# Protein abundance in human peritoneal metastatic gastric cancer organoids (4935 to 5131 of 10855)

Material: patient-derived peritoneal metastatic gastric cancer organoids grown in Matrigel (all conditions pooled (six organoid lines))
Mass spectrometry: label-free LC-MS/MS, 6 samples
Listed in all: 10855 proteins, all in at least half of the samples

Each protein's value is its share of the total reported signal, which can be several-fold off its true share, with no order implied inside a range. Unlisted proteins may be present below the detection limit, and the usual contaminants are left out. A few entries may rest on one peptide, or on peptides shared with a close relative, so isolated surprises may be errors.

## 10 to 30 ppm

| gene name | accession | name |
| --- | --- | --- |
| ACTR5 | Q9H9F9 | Actin-related protein 5 |
| ADAM15 | Q13444 | Disintegrin and metalloproteinase domain-containing protein 15 |
| ADCK5 | Q3MIX3 | Uncharacterized aarF domain-containing protein kinase 5 |
| AFTPH | Q6ULP2 | Aftiphilin |
| AGO1 | Q9UL18 | Protein argonaute-1 |
| ALKBH5 | Q6P6C2 | RNA demethylase ALKBH5 |
| AMFR | Q9UKV5 | E3 ubiquitin-protein ligase AMFR |
| AMY2B | P19961 | Alpha-amylase 2B |
| ARFRP1 | Q13795 | ADP-ribosylation factor-related protein 1 |
| ARID1A | O14497 | AT-rich interactive domain-containing protein 1A |
| ATF7IP | Q6VMQ6 | Activating transcription factor 7-interacting protein 1 |
| ATP5PF | P18859 | ATP synthase peripheral stalk subunit F6, mitochondrial |
| BAD | Q92934 | Bcl2-associated agonist of cell death |
| BCKDHB | P21953 | 2-oxoisovalerate dehydrogenase subunit beta, mitochondrial |
| BCL2L14 | Q9BZR8 | Apoptosis facilitator Bcl-2-like protein 14 |
| BCL9 | O00512 | B-cell CLL/lymphoma 9 protein |
| BCR | P11274 | Breakpoint cluster region protein |
| BRIP1 | Q9BX63 | Fanconi anemia group J protein |
| BUD13 | Q9BRD0 | BUD13 homolog |
| C18orf21 | Q32NC0 | UPF0711 protein C18orf21 |
| C6orf47 | O95873 | Uncharacterized protein C6orf47 |
| C8orf33 | Q9H7E9 | UPF0488 protein C8orf33 |
| CA13 | Q8N1Q1 | Carbonic anhydrase 13 |
| CCDC39 | Q9UFE4 | Coiled-coil domain-containing protein 39 |
| CCDC43 | Q96MW1 | Coiled-coil domain-containing protein 43 |
| CCDC50 | Q8IVM0 | Coiled-coil domain-containing protein 50 |
| CDCA5 | Q96FF9 | Sororin |
| CDCA8 | Q53HL2 | Borealin |
| CEP83 | Q9Y592 | Centrosomal protein of 83 kDa |
| CHEK1 | O14757 | Serine/threonine-protein kinase Chk1 |
| CHST4 | Q8NCG5 | Carbohydrate sulfotransferase 4 |
| CLCN3 | P51790 | H(+)/Cl(-) exchange transporter 3 |
| CLCNKB | P51801 | Chloride channel protein ClC-Kb |
| CLDN23 | Q96B33 | Claudin-23 |
| CNN3 | Q15417 | Calponin-3 |
| COMMD3 | Q9UBI1 | COMM domain-containing protein 3 |
| CORIN | Q9Y5Q5 | Atrial natriuretic peptide-converting enzyme |
| COX17 | Q14061 | Cytochrome c oxidase copper chaperone |
| COX6A1 | P12074 | Cytochrome c oxidase subunit 6A1, mitochondrial |
| CRACD | Q6ZU35 | Capping protein-inhibiting regulator of actin dynamics |
| CXCL3 | P19876 | C-X-C motif chemokine 3 |
| CXorf38 | Q8TB03 | Uncharacterized protein CXorf38 |
| CYP4F3 | Q08477 | Cytochrome P450 4F3 |
| DAXX | Q9UER7 | Death domain-associated protein 6 |
| DDX19B | Q9UMR2 | ATP-dependent RNA helicase DDX19B |
| DDX31 | Q9H8H2 | ATP-dependent DNA helicase DDX31 |
| DHX33 | Q9H6R0 | ATP-dependent RNA helicase DHX33 |
| DMAP1 | Q9NPF5 | DNA methyltransferase 1-associated protein 1 |
| DNAJB2 | P25686 | DnaJ homolog subfamily B member 2 |
| ECT2 | Q9H8V3 | Protein ECT2 |
| EHD2 | Q9NZN4 | EH domain-containing protein 2 |
| EHMT2 | Q96KQ7 | Histone-lysine N-methyltransferase EHMT2 |
| ELP4 | Q96EB1 | Elongator complex protein 4 |
| ENTPD5 | O75356 | Nucleoside diphosphate phosphatase ENTPD5 |
| FMNL2 | Q96PY5 | Formin-like protein 2 |
| FXN | Q16595 | Frataxin, mitochondrial |
| GALNS | P34059 | N-acetylgalactosamine-6-sulfatase |
| GBA2 | Q9HCG7 | Non-lysosomal glucosylceramidase |
| GEMIN6 | Q8WXD5 | Gem-associated protein 6 |
| GSTM1 | P09488 | Glutathione S-transferase Mu 1 |
| GTF2A2 | P52657 | Transcription initiation factor IIA subunit 2 |
| GTF2E1 | P29083 | General transcription factor IIE subunit 1 |
| HGH1 | Q9BTY7 | Protein HGH1 homolog |
| HMMR | O75330 | Hyaluronan mediated motility receptor |
| HMOX1 | P09601 | Heme oxygenase 1 |
| IGFALS | P35858 | Insulin-like growth factor-binding protein complex acid labile subunit |
| INPP5A | Q14642 | Inositol polyphosphate-5-phosphatase A |
| INPPL1 | O15357 | Phosphatidylinositol 3,4,5-trisphosphate 5-phosphatase 2 |
| INTS4 | Q96HW7 | Integrator complex subunit 4 |
| IPO11 | Q9UI26 | Importin-11 |
| IQCA1 | Q86XH1 | Dynein regulatory complex protein 11 |
| IQGAP3 | Q86VI3 | Ras GTPase-activating-like protein IQGAP3 |
| ISCA1 | Q9BUE6 | Iron-sulfur cluster assembly 1 homolog, mitochondrial |
| ITM2B | Q9Y287 | Integral membrane protein 2B |
| KEAP1 | Q14145 | Kelch-like ECH-associated protein 1 |
| KIF21A | Q7Z4S6 | Kinesin-like protein KIF21A |
| LANCL2 | Q9NS86 | LanC-like protein 2 |
| LCAT | P04180 | Phosphatidylcholine-sterol acyltransferase |
| LMCD1 | Q9NZU5 | LIM and cysteine-rich domains protein 1 |
| LRP1 | Q07954 | Prolow-density lipoprotein receptor-related protein 1 |
| LRRC32 | Q14392 | Transforming growth factor beta activator LRRC32 |
| LXN | Q9BS40 | Latexin |
| LY75 | O60449 | Lymphocyte antigen 75 |
| MACC1 | Q6ZN28 | Metastasis-associated in colon cancer protein 1 |
| MAP3K20 | Q9NYL2 | Mitogen-activated protein kinase kinase kinase 20 |
| MED16 | Q9Y2X0 | Mediator of RNA polymerase II transcription subunit 16 |
| MED19 | A0JLT2 | Mediator of RNA polymerase II transcription subunit 19 |
| MICAL2 | O94851 | [F-actin]-monooxygenase MICAL2 |
| MICALL2 | Q8IY33 | MICAL-like protein 2 |
| MLYCD | O95822 | Malonyl-CoA decarboxylase, mitochondrial |
| MRTFB | Q9ULH7 | Myocardin-related transcription factor B |
| MSRA | Q9UJ68 | Mitochondrial peptide methionine sulfoxide reductase |
| MT-ND2 | P03891 | NADH-ubiquinone oxidoreductase chain 2 |
| MT-ND4 | P03905 | NADH-ubiquinone oxidoreductase chain 4 |
| MTMR1 | Q13613 | Phosphatidylinositol-3-phosphate phosphatase MTMR1 |
| MTO1 | Q9Y2Z2 | 5-taurinomethyluridine-[tRNA] synthase subunit MTO1, mitochondrial |
| NCOA6 | Q14686 | Nuclear receptor coactivator 6 |
| NDUFAF1 | Q9Y375 | Complex I intermediate-associated protein 30, mitochondrial |
| NEDD1 | Q8NHV4 | Protein NEDD1 |
| NEIL2 | Q969S2 | Endonuclease 8-like 2 |
| NFKBIB | Q15653 | NF-kappa-B inhibitor beta |
| NOA1 | Q8NC60 | Nitric oxide-associated protein 1 |
| NOM1 | Q5C9Z4 | Nucleolar MIF4G domain-containing protein 1 |
| NSMCE2 | Q96MF7 | E3 SUMO-protein ligase NSE2 |
| NSUN6 | Q8TEA1 | tRNA (cytosine(72)-C(5))-methyltransferase NSUN6 |
| OBSCN | Q5VST9 | Obscurin |
| OTULIN | Q96BN8 | Ubiquitin thioesterase otulin |
| PALS1 | Q8N3R9 | Protein PALS1 |
| PAXBP1 | Q9Y5B6 | PAX3- and PAX7-binding protein 1 |
| PCK1 | P35558 | Phosphoenolpyruvate carboxykinase, cytosolic [GTP] |
| PCLAF | Q15004 | PCNA-associated factor |
| PCTP | Q9UKL6 | Phosphatidylcholine transfer protein |
| PDE4DIP | Q5VU43 | Myomegalin |
| PDP2 | Q9P2J9 | [Pyruvate dehydrogenase [acetyl-transferring]]-phosphatase 2, mitochondrial |
| PDZD8 | Q8NEN9 | PDZ domain-containing protein 8 |
| PEG10 | Q86TG7 | Retrotransposon-derived protein PEG10 |
| PEX1 | O43933 | Peroxisomal ATPase PEX1 |
| PIK3C2B | O00750 | Phosphatidylinositol 4-phosphate 3-kinase C2 domain-containing subunit beta |
| PLAAT3 | P53816 | Phospholipase A and acyltransferase 3 |
| POGLUT1 | Q8NBL1 | Protein O-glucosyltransferase 1 |
| POLR3E | Q9NVU0 | DNA-directed RNA polymerase III subunit RPC5 |
| POU2F1 | P14859 | POU domain, class 2, transcription factor 1 |
| PPIL2 | Q13356 | RING-type E3 ubiquitin-protein ligase PPIL2 |
| PRAG1 | Q86YV5 | Inactive tyrosine-protein kinase PRAG1 |
| PRKD2 | Q9BZL6 | Serine/threonine-protein kinase D2 |
| PTGR2 | Q8N8N7 | Prostaglandin reductase 2 |
| PTP4A1 | Q93096 | Protein tyrosine phosphatase type IVA 1 |
| PTPRA | P18433 | Receptor-type tyrosine-protein phosphatase alpha |
| PTPRJ | Q12913 | Receptor-type tyrosine-protein phosphatase eta |
| QKI | Q96PU8 | KH domain-containing RNA-binding protein QKI |
| RAB24 | Q969Q5 | Ras-related protein Rab-24 |
| RABEP2 | Q9H5N1 | Rab GTPase-binding effector protein 2 |
| RAMAC | Q9BTL3 | RNA guanine-N7 methyltransferase activating subunit |
| RAPGEFL1 | Q9UHV5 | Rap guanine nucleotide exchange factor-like 1 |
| RASAL1 | O95294 | RasGAP-activating-like protein 1 |
| RBKS | Q9H477 | Ribokinase |
| RCE1 | Q9Y256 | CAAX prenyl protease 2 |
| RINT1 | Q6NUQ1 | RAD50-interacting protein 1 |
| RIPK2 | O43353 | Receptor-interacting serine/threonine-protein kinase 2 |
| RMC1 | Q96DM3 | Regulator of MON1-CCZ1 complex |
| RNF121 | Q9H920 | E3 ubiquitin ligase RNF121 |
| RPUSD2 | Q8IZ73 | Pseudouridylate synthase RPUSD2 |
| RREB1 | Q92766 | Ras-responsive element-binding protein 1 |
| RRP36 | Q96EU6 | Ribosomal RNA processing protein 36 homolog |
| RSF1 | Q96T23 | Remodeling and spacing factor 1 |
| RTF2 | Q9BY42 | Replication termination factor 2 |
| SENP2 | Q9HC62 | Sentrin-specific protease 2 |
| SEPTIN6 | Q14141 | Septin-6 |
| SH3BP4 | Q9P0V3 | SH3 domain-binding protein 4 |
| SHC1 | P29353 | SHC-transforming protein 1 |
| SHOC2 | Q9UQ13 | Leucine-rich repeat protein SHOC-2 |
| SLBP | Q14493 | Histone RNA hairpin-binding protein |
| SLC1A4 | P43007 | Neutral amino acid transporter A |
| SLC38A10 | Q9HBR0 | Solute carrier family 38 member 10 |
| SLC6A14 | Q9UN76 | Sodium- and chloride-dependent neutral and basic amino acid transporter B(0+) |
| SMPDL3B | Q92485 | Acid sphingomyelinase-like phosphodiesterase 3b |
| SPN | P16150 | Leukosialin |
| SRFBP1 | Q8NEF9 | Serum response factor-binding protein 1 |
| SUGP1 | Q8IWZ8 | SURP and G-patch domain-containing protein 1 |
| SYF2 | O95926 | Pre-mRNA-splicing factor SYF2 |
| SYS1 | Q8N2H4 | Protein SYS1 homolog |
| TAF1 | P21675 | Transcription initiation factor TFIID subunit 1 |
| TAF9 | Q16594 | Transcription initiation factor TFIID subunit 9 |
| TANC1 | Q9C0D5 | Protein TANC1 |
| TAOK1 | Q7L7X3 | Serine/threonine-protein kinase TAO1 |
| TBC1D22A | Q8WUA7 | TBC1 domain family member 22A |
| TBC1D8B | Q0IIM8 | TBC1 domain family member 8B |
| TCP11L2 | Q8N4U5 | T-complex protein 11-like protein 2 |
| TEFM | Q96QE5 | Transcription elongation factor, mitochondrial |
| TIMM17A | Q99595 | Mitochondrial import inner membrane translocase subunit Tim17-A |
| TK1 | P04183 | Thymidine kinase, cytosolic |
| TMEM131 | Q92545 | Transmembrane protein 131 |
| TMEM168 | Q9H0V1 | Transmembrane protein 168 |
| TMEM179B | Q7Z7N9 | Transmembrane protein 179B |
| TMEM30B | Q3MIR4 | Cell cycle control protein 50B |
| TMEM62 | Q0P6H9 | Transmembrane protein 62 |
| TNS2 | Q63HR2 | Tensin-2 |
| TNS3 | Q68CZ2 | Tensin-3 |
| TP53BP2 | Q13625 | Apoptosis-stimulating of p53 protein 2 |
| TPRN | Q4KMQ1 | Taperin |
| TRAFD1 | O14545 | TRAF-type zinc finger domain-containing protein 1 |
| TRAPPC12 | Q8WVT3 | Trafficking protein particle complex subunit 12 |
| TRAPPC13 | A5PLN9 | Trafficking protein particle complex subunit 13 |
| TSPAN14 | Q8NG11 | Tetraspanin-14 |
| TXNDC11 | Q6PKC3 | Thioredoxin domain-containing protein 11 |
| UBE2C | O00762 | Ubiquitin-conjugating enzyme E2 C |
| UBQLN4 | Q9NRR5 | Ubiquilin-4 |
| UNC13D | Q70J99 | Protein unc-13 homolog D |
| VEZF1 | Q14119 | Vascular endothelial zinc finger 1 |
| VPS72 | Q15906 | Vacuolar protein sorting-associated protein 72 homolog |
| VWA1 | Q6PCB0 | von Willebrand factor A domain-containing protein 1 |
| WIPI2 | Q9Y4P8 | WD repeat domain phosphoinositide-interacting protein 2 |
| WNK1 | Q9H4A3 | Serine/threonine-protein kinase WNK1 |
| XPC | Q01831 | DNA repair protein complementing XP-C cells |
| ZBTB7C | A1YPR0 | Zinc finger and BTB domain-containing protein 7C |
| ZC3HAV1L | Q96H79 | Zinc finger CCCH-type antiviral protein 1-like |
| ZFYVE26 | Q68DK2 | Zinc finger FYVE domain-containing protein 26 |